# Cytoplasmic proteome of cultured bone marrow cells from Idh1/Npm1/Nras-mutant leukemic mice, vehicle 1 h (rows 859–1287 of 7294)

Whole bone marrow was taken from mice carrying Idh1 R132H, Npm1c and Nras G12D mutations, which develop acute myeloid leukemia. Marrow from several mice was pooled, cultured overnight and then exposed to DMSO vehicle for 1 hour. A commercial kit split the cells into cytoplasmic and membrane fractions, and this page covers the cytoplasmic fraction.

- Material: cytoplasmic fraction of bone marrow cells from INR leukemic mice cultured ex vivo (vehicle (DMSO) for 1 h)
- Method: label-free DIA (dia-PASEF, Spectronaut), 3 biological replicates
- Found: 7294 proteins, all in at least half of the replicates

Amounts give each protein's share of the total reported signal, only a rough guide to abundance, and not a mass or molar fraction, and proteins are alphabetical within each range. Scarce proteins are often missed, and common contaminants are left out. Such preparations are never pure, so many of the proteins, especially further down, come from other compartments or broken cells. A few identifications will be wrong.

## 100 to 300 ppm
- Abcf1, ATP-binding cassette sub-family F member 1
- Abcf2, ATP-binding cassette sub-family F member 2
- Abi1, Abl interactor 1
- Abr, Active breakpoint cluster region-related protein
- Acat2, Acetyl-CoA acetyltransferase, cytosolic
- Actl6a, Actin-like protein 6A
- Acy1, Aminoacylase-1
- Ada, Adenosine deaminase
- Add1, Alpha-adducin
- Add3, Gamma-adducin
- Adi1, Acireductone dioxygenase
- Adprh, ADP-ribosylhydrolase ARH1
- Adrm1, Proteasomal ubiquitin receptor ADRM1
- Ahcyl2, Putative adenosylhomocysteinase 3
- Aimp2, Aminoacyl tRNA synthase complex-interacting multifunctional protein 2
- Alad, Delta-aminolevulinic acid dehydratase
- Alyref, THO complex subunit 4
- Ambra1, Activating molecule in BECN1-regulated autophagy protein 1
- Ampd2, AMP deaminase 2
- Ankrd13a, Ankyrin repeat domain-containing protein 13A
- Ap1m1, AP-1 complex subunit mu-1
- Ap1m2, AP-1 complex subunit mu-2
- Ap2m1, AP-2 complex subunit mu
- Apeh, Acylamino-acid-releasing enzyme
- Apex1, DNA repair nuclease/redox regulator APEX1
- Arf5, ADP-ribosylation factor 5
- Arglu1, Arginine and glutamate-rich protein 1
- Arhgap15, Rho GTPase-activating protein 15
- Arhgap25, Rho GTPase-activating protein 25
- Arhgef6, Rho guanine nucleotide exchange factor 6
- Arid1a, AT-rich interactive domain-containing protein 1A
- Arl2, ADP-ribosylation factor-like protein 2
- Arrb2, Beta-arrestin-2
- Asl, Argininosuccinate lyase
- Asns, Asparagine synthetase [glutamine-hydrolyzing]
- Asrgl1, Isoaspartyl peptidase/L-asparaginase
- Atg3, Ubiquitin-like-conjugating enzyme ATG3
- Atg7, Ubiquitin-like modifier-activating enzyme ATG7
- Atp5f1b, ATP synthase F(1) complex catalytic subunit beta, mitochondrial
- Atp6v1c1, V-type proton ATPase subunit C 1
- Atp6v1f, V-type proton ATPase subunit F
- Atp6v1g1, V-type proton ATPase subunit G 1
- Atxn10, Ataxin-10
- Atxn2l, Ataxin-2-like protein
- B2m, Beta-2-microglobulin
- Bag6, Large proline-rich protein BAG6
- Bclaf1, Bcl-2-associated transcription factor 1
- Bles03, UPF0696 protein C11orf68 homolog
- Brox, BRO1 domain-containing protein BROX
- Btf3l4, Transcription factor BTF3 homolog 4
- Btk, Tyrosine-protein kinase BTK
- Bzw2, eIF5-mimic protein 1
- Cab39, Calcium-binding protein 39
- Cab39l, Calcium-binding protein 39-like
- Card9, Caspase recruitment domain-containing protein 9
- Cars1, Cysteine--tRNA ligase, cytoplasmic
- Casp3, Caspase-3
- Cbfb, Core-binding factor subunit beta
- Cbl, E3 ubiquitin-protein ligase CBL
- Ccar1, Cell division cycle and apoptosis regulator protein 1
- Ccar2, Cell cycle and apoptosis regulator protein 2
- Cd2bp2, CD2 antigen cytoplasmic tail-binding protein 2
- Cd44, CD44 antigen
- Cdc5l, Cell division cycle 5-like protein
- Cdca8, Borealin
- Cdk2, Cyclin-dependent kinase 2
- Cdv3, Protein CDV3
- Celf2, CUGBP Elav-like family member 2
- Cep162, Centrosomal protein of 162 kDa
- Cfdp1, Craniofacial development protein 1
- Cherp, Calcium homeostasis endoplasmic reticulum protein
- Chordc1, Cysteine and histidine-rich domain-containing protein 1
- Clic4, Chloride intracellular channel protein 4
- Cmpk2, UMP-CMP kinase 2, mitochondrial
- Cnn3, Calponin-3
- Cope, Coatomer subunit epsilon
- Cops2, COP9 signalosome complex subunit 2
- Cops4, COP9 signalosome complex subunit 4
- Cops6, COP9 signalosome complex subunit 6
- Cops8, COP9 signalosome complex subunit 8
- Cpsf6, Cleavage and polyadenylation specificity factor subunit 6
- Creg1, Protein CREG1
- Crlf3, Cytokine receptor-like factor 3
- Csnk2b, Casein kinase II subunit beta
- Ctbp1, C-terminal-binding protein 1
- Ctnnbl1, Beta-catenin-like protein 1
- Ctps1, CTP synthase 1
- Ctsa, Lysosomal protective protein
- Cul1, Cullin-1
- Cwc22, Pre-mRNA-splicing factor CWC22 homolog
- Cyp51a1, Lanosterol 14-alpha demethylase
- Cyth4, Cytohesin-4
- Dctn1, Dynactin subunit 1
- Ddx21, Nucleolar RNA helicase 2
- Ddx42, ATP-dependent RNA helicase DDX42
- Dera, Deoxyribose-phosphate aldolase
- Dhx8, ATP-dependent RNA helicase DHX8
- Dnaja1, DnaJ homolog subfamily A member 1
- Dnaja2, DnaJ homolog subfamily A member 2
- Dnajc9, DnaJ homolog subfamily C member 9
- Dnm1l, Dynamin-1-like protein
- Dnmt1, DNA (cytosine-5)-methyltransferase 1
- Dock10, Dedicator of cytokinesis protein 10
- Dock11, Dedicator of cytokinesis protein 11
- Dock8, Dedicator of cytokinesis protein 8
- Dok3, Docking protein 3
- Dr1, Protein Dr1
- Drap1, Dr1-associated corepressor
- Drg2, Developmentally-regulated GTP-binding protein 2
- Dtymk, Thymidylate kinase
- Dusp3, Dual specificity protein phosphatase 3
- Dut, Deoxyuridine 5'-triphosphate nucleotidohydrolase
- Dync1li1, Cytoplasmic dynein 1 light intermediate chain 1
- Edf1, Endothelial differentiation-related factor 1
- Eef1e1, Eukaryotic translation elongation factor 1 epsilon-1
- Eftud2, 116 kDa U5 small nuclear ribonucleoprotein component
- Eif2b5, Translation initiation factor eIF2B subunit epsilon
- Eif3j1, Eukaryotic translation initiation factor 3 subunit J-A
- Eif4g2, Eukaryotic translation initiation factor 4 gamma 2
- Eif6, Eukaryotic translation initiation factor 6
- Elob, Elongin-B
- Eno3, Beta-enolase
- Enoph1, Enolase-phosphatase E1
- Erp29, Endoplasmic reticulum resident protein 29
- Etv6, Transcription factor ETV6
- Fabp4, Fatty acid-binding protein, adipocyte
- Faf1, FAS-associated factor 1
- Fam98b, Protein FAM98B
- Fau, Ubiquitin-like FUBI-ribosomal protein eS30 fusion protein
- Fnbp1, Formin-binding protein 1
- Frg1, Protein FRG1
- Fubp1, Far upstream element-binding protein 1
- Fxr1, RNA-binding protein FXR1
- Gabpa, GA-binding protein alpha chain
- Gar1, H/ACA ribonucleoprotein complex subunit 1
- Gatd1, Glutamine amidotransferase-like class 1 domain-containing protein 1
- Gbf1, Golgi-specific brefeldin A-resistance guanine nucleotide exchange factor 1
- Gbp3, Guanylate-binding protein 3
- Gdi1, Rab GDP dissociation inhibitor alpha
- Ggh, Gamma-glutamyl hydrolase
- Git2, ARF GTPase-activating protein GIT2
- Glb1, Beta-galactosidase
- Glud1, Glutamate dehydrogenase 1, mitochondrial
- Gmppb, Mannose-1-phosphate guanylyltransferase catalytic subunit beta
- Gnb2, Guanine nucleotide-binding protein G(I)/G(S)/G(T) subunit beta-2
- Gnpda2, Glucosamine-6-phosphate deaminase 2
- Gorasp2, Golgi reassembly-stacking protein 2
- Gps1, COP9 signalosome complex subunit 1
- Gpx4, Phospholipid hydroperoxide glutathione peroxidase GPX4
- Grhpr, Glyoxylate reductase/hydroxypyruvate reductase
- Gusb, Beta-glucuronidase
- H2-Ab1, H-2 class II histocompatibility antigen, A beta chain
- H2-D1, H-2 class I histocompatibility antigen, D-B alpha chain
- H2-K1, H-2 class I histocompatibility antigen, K-B alpha chain
- H2ac20/Hist2h2aa1, Histone H2A type 2-C
- Hat1, Histone acetyltransferase type B catalytic subunit
- Hcfc1, Host cell factor 1
- Hdac1, Histone deacetylase 1
- Hexa, Beta-hexosaminidase subunit alpha
- Hmgb3, High mobility group protein B3
- Hnrnpl, Heterogeneous nuclear ribonucleoprotein L
- Hp1bp3, Heterochromatin protein 1-binding protein 3
- Hpgd, 15-hydroxyprostaglandin dehydrogenase [NAD(+)]
- Hspd1, 60 kDa heat shock protein, mitochondrial
- Hsph1, Heat shock protein 105 kDa
- Huwe1, E3 ubiquitin-protein ligase HUWE1
- Ifi35, Interferon-induced 35 kDa protein homolog
- Ikbkb, Inhibitor of nuclear factor kappa-B kinase subunit beta
- Irf2bp2, Interferon regulatory factor 2-binding protein 2
- Irf5, Interferon regulatory factor 5
- Isoc1, Isochorismatase domain-containing protein 1
- Ist1, IST1 homolog
- Khsrp, Far upstream element-binding protein 2
- Klhdc4, Kelch domain-containing protein 4
- Kpna3, Importin subunit alpha-4
- Kyat3, Kynurenine--oxoglutarate transaminase 3
- Lap3, Cytosol aminopeptidase
- Lars1, Leucine--tRNA ligase, cytoplasmic
- Lcp2, Lymphocyte cytosolic protein 2
- Lig1, DNA ligase 1
- Lims1, LIM and senescent cell antigen-like-containing domain protein 1
- Lsm2, U6 snRNA-associated Sm-like protein LSm2
- Lsm6, U6 snRNA-associated Sm-like protein LSm6
- Lsm8, U6 snRNA-associated Sm-like protein LSm8
- Luc7l3, Luc7-like protein 3
- Lxn, Latexin
- Maea, E3 ubiquitin-protein transferase MAEA
- Magoh, Protein mago nashi homolog
- Man2b1, Lysosomal alpha-mannosidase
- Map1lc3b, Microtubule-associated protein 1 light chain 3 beta
- Map1s, Microtubule-associated protein 1S
- Map2k3, Dual specificity mitogen-activated protein kinase kinase 3
- Map4k5, Mitogen-activated protein kinase kinase kinase kinase 5
- Mapkapk2, MAP kinase-activated protein kinase 2
- Mapkapk3, MAP kinase-activated protein kinase 3
- Mapre2, Microtubule-associated protein RP/EB family member 2
- Marcksl1, MARCKS-related protein
- Mbnl1, Muscleblind-like protein 1
- Mcmbp, Mini-chromosome maintenance complex-binding protein
- Mcpt8, Mast cell protease 8
- Mcts1, Malignant T-cell-amplified sequence 1
- Mdp1, Magnesium-dependent phosphatase 1
- Melk, Maternal embryonic leucine zipper kinase
- Metap2, Methionine aminopeptidase 2
- Mlkl, Mixed lineage kinase domain-like protein
- Mpeg1, Macrophage-expressed gene 1 protein
- Mpp1, 55 kDa erythrocyte membrane protein
- Mrto4, mRNA turnover protein 4 homolog
- Msh2, DNA mismatch repair protein Msh2
- Msh6, DNA mismatch repair protein Msh6
- Msto1, Protein misato homolog 1
- Mtap, S-methyl-5'-thioadenosine phosphorylase
- Mtrex, Exosome RNA helicase MTR4
- Mybbp1a, Myb-binding protein 1A
- Myh4, Myosin-4
- Myo1c, Unconventional myosin-Ic
- Naa15, N-alpha-acetyltransferase 15, NatA auxiliary subunit
- Naa50, N-alpha-acetyltransferase 50
- Nagk, N-acetyl-D-glucosamine kinase
- Napa, Alpha-soluble NSF attachment protein
- Naxe, NAD(P)H-hydrate epimerase
- Ncapd2, Condensin complex subunit 1
- Ndrg1, Protein NDRG1
- Necap2, Adaptin ear-binding coat-associated protein 2
- Nedd8, Ubiquitin-like protein NEDD8
- Nfkb1, Nuclear factor NF-kappa-B p105 subunit
- Nfkb2, Nuclear factor NF-kappa-B p100 subunit
- Nhp2, H/ACA ribonucleoprotein complex subunit 2
- Nit2, Omega-amidase NIT2
- Nono, Non-POU domain-containing octamer-binding protein
- Nop56, Nucleolar protein 56
- Npc2, NPC intracellular cholesterol transporter 2
- Npepps, Puromycin-sensitive aminopeptidase
- Npl, N-acetylneuraminate lyase
- Nqo2, Ribosyldihydronicotinamide dehydrogenase [quinone]
- Nrdc, Nardilysin
- Nt5c2, Cytosolic purine 5'-nucleotidase
- Nubp2, Cytosolic Fe-S cluster assembly factor NUBP2
- Nucks1, Nuclear ubiquitous casein and cyclin-dependent kinase substrate 1
- Nudcd2, NudC domain-containing protein 2
- Nudt5, ADP-sugar pyrophosphatase
- Ogfr, Opioid growth factor receptor
- Oxsr1, Serine/threonine-protein kinase OSR1
- Pacsin2, Protein kinase C and casein kinase substrate in neurons protein 2
- Paox, Peroxisomal N(1)-acetyl-spermine/spermidine oxidase
- Papss2, Bifunctional 3'-phosphoadenosine 5'-phosphosulfate synthase 2
- Parp1, Poly [ADP-ribose] polymerase 1
- Pbdc1, Protein PBDC1
- Pcmt1, Protein-L-isoaspartate(D-aspartate) O-methyltransferase
- Pcyt1a, Choline-phosphate cytidylyltransferase A
- Pdap1, 28 kDa heat- and acid-stable phosphoprotein
- Pdia6, Protein disulfide-isomerase A6
- Pdlim1, PDZ and LIM domain protein 1
- Pdlim5, PDZ and LIM domain protein 5
- Pds5a, Sister chromatid cohesion protein PDS5 homolog A
- Pdxk, Pyridoxal kinase
- Pfdn6, Prefoldin subunit 6
- Pgm2, Phosphopentomutase
- Pgm3, Phosphoacetylglucosamine mutase
- Pgp, Glycerol-3-phosphate phosphatase
- Phykpl, 5-phosphohydroxy-L-lysine phospho-lyase
- Pik3ap1, Phosphoinositide 3-kinase adapter protein 1
- Pik3r1, Phosphatidylinositol 3-kinase regulatory subunit alpha
- Pin1, Peptidyl-prolyl cis-trans isomerase NIMA-interacting 1
- Pip4k2a, Phosphatidylinositol 5-phosphate 4-kinase type-2 alpha
- Pkn1, Serine/threonine-protein kinase N1
- Pla2g4a, Cytosolic phospholipase A2
- Pmm2, Phosphomannomutase 2
- Pold1, DNA polymerase delta catalytic subunit
- Pold2, DNA polymerase delta subunit 2
- Polr2e, DNA-directed RNA polymerases I, II, and III subunit RPABC1
- Ppat, Amidophosphoribosyltransferase
- Ppib, Peptidyl-prolyl cis-trans isomerase B
- Ppih, Peptidyl-prolyl cis-trans isomerase H
- Ppil1, Peptidyl-prolyl cis-trans isomerase-like 1
- Ppme1, Protein phosphatase methylesterase 1
- Ppp1r12a, Protein phosphatase 1 regulatory subunit 12A
- Ppp1r18, Phostensin
- Ppp1r21, Protein phosphatase 1 regulatory subunit 21
- Ppp2r2a, Serine/threonine-protein phosphatase 2A 55 kDa regulatory subunit B alpha isoform
- Ppp2r5a, Serine/threonine-protein phosphatase 2A 56 kDa regulatory subunit alpha isoform
- Ppp6c, Serine/threonine-protein phosphatase 6 catalytic subunit
- Ppp6r1, Serine/threonine-protein phosphatase 6 regulatory subunit 1
- Prim1, DNA primase small subunit
- Prkacb, cAMP-dependent protein kinase catalytic subunit beta
- Prkd2, Serine/threonine-protein kinase D2
- Prpf31, U4/U6 small nuclear ribonucleoprotein Prp31
- Prpf40a, Pre-mRNA-processing factor 40 homolog A
- Prpf6, Pre-mRNA-processing factor 6
- Prpf8, Pre-mRNA-processing-splicing factor 8
- Prpsap1, Phosphoribosyl pyrophosphate synthase-associated protein 1
- Prpsap2, Phosphoribosyl pyrophosphate synthase-associated protein 2
- Prrc1, Protein PRRC1
- Psmd9, 26S proteasome non-ATPase regulatory subunit 9
- Psmg1, Proteasome assembly chaperone 1
- Psmg3, Proteasome assembly chaperone 3
- Psph, Phosphoserine phosphatase
- Ptbp2, Polypyrimidine tract-binding protein 2
- Ptbp3, Polypyrimidine tract-binding protein 3
- Ptges3, Prostaglandin E synthase 3
- Ptms, Parathymosin
- Ptpn11, Tyrosine-protein phosphatase non-receptor type 11
- Ptpn23, Tyrosine-protein phosphatase non-receptor type 23
- Ptprc, Receptor-type tyrosine-protein phosphatase C
- Pts, 6-pyruvoyl tetrahydrobiopterin synthase
- Pura, Transcriptional activator protein Pur-alpha
- Pus7, Pseudouridylate synthase 7 homolog
- Pxn, Paxillin
- Pycr3, Pyrroline-5-carboxylate reductase 3
- QNG1, Queuosine 5'-phosphate N-glycosylase/hydrolase
- Rab1b, Ras-related protein Rab-1B
- Rab5c, Ras-related protein Rab-5C
- Ranbp3, Ran-binding protein 3
- Rangap1, Ran GTPase-activating protein 1
- Rassf4, Ras association domain-containing protein 4
- Rbl1, Retinoblastoma-like protein 1
- Rbm17, Splicing factor 45
- Rbm25, RNA-binding protein 25
- Rbmxl1, RNA binding motif protein, X-linked-like-1
- Rexo2, Oligoribonuclease, mitochondrial
- Rhog, Rho-related GTP-binding protein RhoG
- Ripk1, Receptor-interacting serine/threonine-protein kinase 1
- Rnf213, E3 ubiquitin-protein ligase RNF213
- Rnps1, RNA-binding protein with serine-rich domain 1
- Rpa2, Replication protein A 32 kDa subunit
- Rpa3, Replication protein A 14 kDa subunit
- Rpl22l1, Ribosomal protein eL22-like 1
- Rpl38, Large ribosomal subunit protein eL38
- RTRAF, RNA transcription, translation and transport factor protein
- Sar1a, Small COPII coat GTPase SAR1A
- Sarnp, SAP domain-containing ribonucleoprotein
- Sart3, Spliceosome associated factor 3, U4/U6 recycling protein
- Sbds, Ribosome maturation protein SBDS
- Sdcbp, Syntenin-1
- Sec13, Protein SEC13 homolog
- Sec23b, Protein transport protein Sec23B
- Sec23ip, SEC23-interacting protein
- Septin1, Septin-1
- Septin6, Septin-6
- Sf3a2, Splicing factor 3A subunit 2
- Sf3b6, Splicing factor 3B subunit 6
- Sgta, Small glutamine-rich tetratricopeptide repeat-containing protein alpha
- Sh3bp1, SH3 domain-binding protein 1
- Skap2, Src kinase-associated phosphoprotein 2
- Skp1, S-phase kinase-associated protein 1
- Slc25a5, ADP/ATP translocase 2
- Slk, STE20-like serine/threonine-protein kinase
- Smap2, Stromal membrane-associated protein 2
- Smarca4, SWI/SNF-related matrix-associated actin-dependent regulator of chromatin subfamily A member 4
- Smarcc1, SWI/SNF complex subunit SMARCC1
- Smarcd2, SWI/SNF-related matrix-associated actin-dependent regulator of chromatin subfamily D member 2
- Smc2, Structural maintenance of chromosomes protein 2
- Smc4, Structural maintenance of chromosomes protein 4
- Sms, Spermine synthase
- Smu1, WD40 repeat-containing protein SMU1
- Snrnp200, U5 small nuclear ribonucleoprotein 200 kDa helicase
- Snrpb2, U2 small nuclear ribonucleoprotein B''
- Snrpf, Small nuclear ribonucleoprotein F
- Snu13, NHP2-like protein 1
- Snx12, Sorting nexin-12
- Snx3, Sorting nexin-3
- Snx6, Sorting nexin-6
- Sptan1, Spectrin alpha chain, non-erythrocytic 1
- Sqstm1, Sequestosome-1
- Srp54, Signal recognition particle subunit SRP54
- Srrm2, Serine/arginine repetitive matrix protein 2
- Srsf9, Serine/arginine-rich splicing factor 9
- Ssrp1, FACT complex subunit SSRP1
- Stat3, Signal transducer and activator of transcription 3
- Stk10, Serine/threonine-protein kinase 10
- Stk24, Serine/threonine-protein kinase 24
- Stk26, Serine/threonine-protein kinase 26
- Stk3, Serine/threonine-protein kinase 3
- Stk4, Serine/threonine-protein kinase 4
- Stom, Stomatin
- Stxbp2, Syntaxin-binding protein 2
- Supt16h, FACT complex subunit SPT16
- Swap70, Switch-associated protein 70
- Syk, Tyrosine-protein kinase SYK
- Tax1bp1, Tax1-binding protein 1 homolog
- Tbc1d15, TBC1 domain family member 15
- Thop1, Thimet oligopeptidase
- Thrap3, Thyroid hormone receptor-associated protein 3
- Thumpd1, THUMP domain-containing protein 1
- Tiprl, TIP41-like protein
- Tln2, Talin-2
- Tnfaip8, Tumor necrosis factor alpha-induced protein 8
- Tnpo3, Transportin-3
- Tollip, Toll-interacting protein
- Tom1, Target of Myb1 membrane trafficking protein
- Tomm34, Mitochondrial import receptor subunit TOM34
- Trappc3, Trafficking protein particle complex subunit 3
- Trnt1, CCA tRNA nucleotidyltransferase 1, mitochondrial
- Tsnax, Translin-associated protein X
- Ttc7a, Tetratricopeptide repeat protein 7A
- Ttll12, Tubulin--tyrosine ligase-like protein 12
- Tuba8, Tubulin alpha-8 chain
- Tubb6, Tubulin beta-6 chain
- Twf1, Twinfilin-1
- Tyms, Thymidylate synthase
- U2af1l4, Splicing factor U2AF 26 kDa subunit
- U2surp, U2 snRNP-associated SURP motif-containing protein
- Ubap2l, Ubiquitin-associated protein 2-like
- Ube2k, Ubiquitin-conjugating enzyme E2 K
- Ube2z, Ubiquitin-conjugating enzyme E2 Z
- Ubqln1, Ubiquilin-1
- Ubr4, E3 ubiquitin-protein ligase UBR4
- Ubxn1, UBX domain-containing protein 1
- Ufc1, Ubiquitin-fold modifier-conjugating enzyme 1
- Ufd1, Ubiquitin recognition factor in ER-associated degradation protein 1
- Ufm1, Ubiquitin-fold modifier 1
- Ugdh, UDP-glucose 6-dehydrogenase
- Unc119b, Protein unc-119 homolog B
- Urod, Uroporphyrinogen decarboxylase
- Uso1, General vesicular transport factor p115
- Usp7, Ubiquitin carboxyl-terminal hydrolase 7
- Usp9x, Ubiquitin carboxyl-terminal hydrolase 9X
- Vac14, Protein VAC14 homolog
- Vbp1, Prefoldin subunit 3
- Vps25, Vacuolar protein-sorting-associated protein 25
- Vps29, Vacuolar protein sorting-associated protein 29
- Wasf2, Actin-binding protein WASF2
- Wbp2, WW domain-binding protein 2
- Wdfy4, WD repeat- and FYVE domain-containing protein 4
- Wdr77, Methylosome protein WDR77
- Xrn2, 5'-3' exoribonuclease 2
- Ykt6, Synaptobrevin homolog YKT6
- Ythdf3, YTH domain-containing family protein 3
- Znf207, BUB3-interacting and GLEBS motif-containing protein ZNF207